== Predicted gene, 50478 (Gm50478) in Mus musculus [A0A494BB10] ==

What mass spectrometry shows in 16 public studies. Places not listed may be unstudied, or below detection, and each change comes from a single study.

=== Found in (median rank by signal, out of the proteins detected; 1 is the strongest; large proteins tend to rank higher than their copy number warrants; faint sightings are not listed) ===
- neural progenitor cells [no. 1200 of 6300 (1 study)]
- kidney glomerulus [no. 3000 of 8800 (1 study)]
- pluripotent stem cells [no. 2900 of 7000 (1 study)]
- CD8+ T cells [no. 3600 of 7500 (2 studies, 3000 to 4100)]
- embryonic stem cells [no. 3300 of 5800 (2 studies, 2100 to 4500)]
- hepatoma cells [no. 4500 of 8600 (1 study)]
- Th2 cells [no. 4200 of 7100 (1 study)]
- bone marrow inflammatory monocytes [no. 4300 of 6700 (1 study)]
- pancreatic cancer cells [no. 4600 of 7100 (1 study)]
- liver [no. 5000 of 7700 (2 studies, 4100 to 5800)]
- testis [no. 5400 of 8600 (1 study)]

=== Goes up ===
- cultured primary mouse mast cells; IgE and IL-33 vs untreated: 1.7-fold (n=4)
- cultured primary mouse mast cells; IL-4 and IL-33 vs untreated: 2.1-fold (n=4)
- cultured primary mouse mast cells; IgE, IL-4 and IL-33 vs untreated: 1.7-fold (n=4)

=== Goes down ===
- kidney of C57BL/6J mice; 4 weeks vs 1 week of age: 1.5-fold (n=10)